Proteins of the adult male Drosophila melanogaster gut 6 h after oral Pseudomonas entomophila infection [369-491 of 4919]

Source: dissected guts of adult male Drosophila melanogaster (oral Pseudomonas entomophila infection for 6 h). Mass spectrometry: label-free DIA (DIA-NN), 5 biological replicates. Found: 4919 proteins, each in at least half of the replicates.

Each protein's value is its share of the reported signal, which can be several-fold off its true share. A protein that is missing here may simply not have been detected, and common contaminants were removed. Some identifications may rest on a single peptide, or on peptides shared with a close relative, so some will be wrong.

GS (Glutamate synthase (NADH)): 510 ppm; Rtnl1 (Reticulon-like protein): 510 ppm; Jheh3 (Epoxide hydrolase): 510 ppm; rplR (Large ribosomal subunit protein uL18) from Pseudomonas entomophila: 510 ppm; Cyp6a14/Cyp6g1 (Probable cytochrome P450 6a14): 510 ppm; Jwa (PRA1 family protein): 510 ppm; ND-B16.6 (NADH dehydrogenase [ubiquinone] 1 alpha subcomplex subunit 13): 500 ppm; sqd (RNA-binding protein squid): 500 ppm; cathD (Cathepsin D): 500 ppm; GstE7 (Glutathione S transferase E7): 500 ppm; eIF2alpha (Eukaryotic translation initiation factor 2 subunit 1): 500 ppm; Pglym78 (Phosphoglycerate mutase): 490 ppm; Pdhb (Pyruvate dehydrogenase E1 component subunit beta, mitochondrial): 490 ppm; Phb1 (Prohibitin 1): 490 ppm; CG5364 (Dolichyl-diphosphooligosaccharide--protein glycosyltransferase subunit 1): 490 ppm; Hrb27C (Heterogeneous nuclear ribonucleoprotein 27C): 490 ppm; CPT2 (Carnitine palmitoyltransferase 2): 490 ppm; VhaAC39-1 (V-type proton ATPase subunit d 1): 490 ppm; Dmel\CG9498 (FI04444p): 490 ppm; GstD9 (Glutathione S transferase D9, isoform A): 490 ppm; Dp1 (Dodeca-satellite-binding protein 1, isoform A): 480 ppm; Ahcy (Adenosylhomocysteinase): 480 ppm; Dmel\CG17544 (Acyl-coenzyme A oxidase): 480 ppm; zip (Myosin heavy chain, non-muscle): 470 ppm; Dmel\CG8128 (FI03680p): 470 ppm; Dmel\CG11961 (FXNA-like protease): 470 ppm; Kr-h2 (Krueppel homolog 2): 470 ppm; Chc (Clathrin heavy chain): 470 ppm.
Dmel\CG5355 (Prolyl endopeptidase): 470 ppm; Gabat ((S)-3-amino-2-methylpropionate transaminase): 460 ppm; alpha-Est5 (Alpha-Esterase-5, isoform B): 460 ppm; Acat1 (Acetyl-CoA acetyltransferase 1, isoform A): 460 ppm; ND-B17.2 (NADH dehydrogenase [ubiquinone] 1 alpha subcomplex subunit 12): 460 ppm; sls (Titin): 460 ppm; Dmel\CG3270 (FAD-dependent oxidoreductase domain-containing protein 1): 460 ppm; Dmel\CG12896 (1-Cys peroxiredoxin): 460 ppm; Mrgn1 (RING-type E3 ubiquitin transferase): 460 ppm; Uba1 (E1 ubiquitin-activating enzyme): 460 ppm; Aralar (Electrogenic aspartate/glutamate antiporter Aralar, mitochondrial): 450 ppm; Rab10 (LD39986p): 450 ppm; LamC (Lamin-C): 450 ppm; l(2)gl (Lethal(2) giant larvae protein): 450 ppm; mRpL28 (Large ribosomal subunit protein bL28m): 450 ppm; RpS26 (Small ribosomal subunit protein eS26): 440 ppm; roh (Reduction of Rh1, isoform A): 440 ppm; Tpi (Triosephosphate isomerase): 440 ppm; BcDNA:RH09070 (RH09070p): 440 ppm; ND-42 (NADH dehydrogenase [ubiquinone] 1 alpha subcomplex subunit 10, mitochondrial): 440 ppm; Clic (Chloride intracellular channel Clic): 440 ppm; Tps1 (BcDNA.GH08860): 440 ppm; Pgi (Glucose-6-phosphate isomerase): 430 ppm; Ugt37A2 (UDP-glycosyltransferase family 37 member A2): 430 ppm; Prosalpha3 (Proteasome subunit alpha type-4): 430 ppm; Nurf-38 (Inorganic pyrophosphatase): 430 ppm; SdhC (Succinate dehydrogenase cytochrome b560 subunit, mitochondrial): 430 ppm; rplP (Large ribosomal subunit protein uL16) from Pseudomonas entomophila: 420 ppm.
Dmel\CG11151 (GEO07753p1): 420 ppm; BEST:CK00496 (Uncharacterized protein, isoform A): 420 ppm; Mp20 (Muscle-specific protein 20): 420 ppm; Mal-A3 (Maltase A3): 420 ppm; Dmel\CG13220 (GEO09659p1): 420 ppm; Prosalpha7 (Proteasome subunit alpha type-3): 420 ppm; Aldh-III (Aldehyde dehydrogenase type III, isoform Q): 410 ppm; Dmel\CG3868 (Uncharacterized protein): 410 ppm; RpS15 (40S ribosomal protein S15): 410 ppm; UGP (UTP--glucose-1-phosphate uridylyltransferase): 410 ppm; Vps2 (RH72336p): 410 ppm; Dmel\CG13321 (RE03883p): 410 ppm; Prosbeta7 (Proteasome subunit beta type-4): 410 ppm; mEFTu1 (Elongation factor Tu): 400 ppm; Gbeta13F (Guanine nucleotide-binding protein subunit beta-1): 400 ppm; Ldsdh1 (Short-chain dehydrogenase/reductase 3): 400 ppm; CG18170 (Oxoglutarate dehydrogenase (succinyl-transferring)): 400 ppm; flr (Actin-interacting protein 1): 400 ppm; Mal-A8 (Alpha-glucosidase): 400 ppm; Cyp6g1 (Cytochrome P450 6g1): 400 ppm; AnxB9 (Annexin B9): 400 ppm; DppIII (Dipeptidyl peptidase 3): 400 ppm; Unc-115a (Uncoordinated 115a, isoform B): 400 ppm; ND-B12 (NADH dehydrogenase [ubiquinone] 1 beta subcomplex subunit 3): 390 ppm; eEF5 (Eukaryotic translation initiation factor 5A): 390 ppm; Arc1 (Activity-regulated cytoskeleton associated protein 1): 390 ppm; rpsC (Small ribosomal subunit protein uS3) from Pseudomonas entomophila: 390 ppm; MRP (Multidrug-Resistance like protein 1, isoform I): 390 ppm.
grsm (Granny smith, isoform F): 390 ppm; Ran (GTP-binding nuclear protein Ran): 380 ppm; Dmel\CG10562 (GH10454p): 380 ppm; Nacalpha (Nascent polypeptide-associated complex subunit alpha): 380 ppm; Cyt-c-d/Cyt-c-p (Cytochrome c-1): 380 ppm; eEF1beta (Probable elongation factor 1-beta): 380 ppm; Dmel\CG9380 (MIP09469p): 380 ppm; c(3)G (Crossover suppressor on 3 of Gowen): 380 ppm, detected in 3 of 5; Galk (GH11113p): 380 ppm; CG30491 (NADP-retinol dehydrogenase): 380 ppm; CHOp24 (CHOp24, isoform A): 380 ppm; eIF4H1 (Eukaryotic translation initiation factor 4H): 380 ppm; Hex-A (Phosphotransferase): 380 ppm; Adss (Adenylosuccinate synthetase): 380 ppm; su(r) (Dihydropyrimidine dehydrogenase): 380 ppm; Hex-C (Phosphotransferase): 380 ppm; argG (Argininosuccinate synthase) from Pseudomonas entomophila: 380 ppm; Dmel\CG9391 (Inositol-1-monophosphatase): 380 ppm; TRAM (Translocating chain-associated membrane protein): 370 ppm; Sod2 (Superoxide dismutase [Mn], mitochondrial): 370 ppm; Tspo (GH02075p): 370 ppm; ox (Cytochrome b-c1 complex subunit 9): 370 ppm; ND-30 (NADH dehydrogenase [ubiquinone] iron-sulfur protein 3, mitochondrial): 360 ppm; bt (Bent, isoform F): 360 ppm; colt (Congested-like trachea protein): 360 ppm; CG9480 (Uncharacterized protein, isoform B): 360 ppm; CK01296 (Translocon-associated protein subunit gamma): 360 ppm; Arp1 (Actin-related protein 1): 360 ppm.
wdp (Protein windpipe): 360 ppm; ReepB (Receptor expression-enhancing protein): 360 ppm; Vinc (Vinculin): 360 ppm; Fdh (Alcohol dehydrogenase class-3): 360 ppm; Dmel\CG2852 (Peptidyl-prolyl cis-trans isomerase): 360 ppm; Decay (AT03047p): 360 ppm; PIP4K (Phosphatidylinositol 5-phosphate 4-kinase, isoform A): 350 ppm; CG17338 (Multidrug resistance protein 5, isoform E): 350 ppm; GstS1 (Glutathione S-transferase S1): 350 ppm; kcc (Kazachoc, isoform G): 350 ppm; dMEMO (Protein MEMO1): 350 ppm.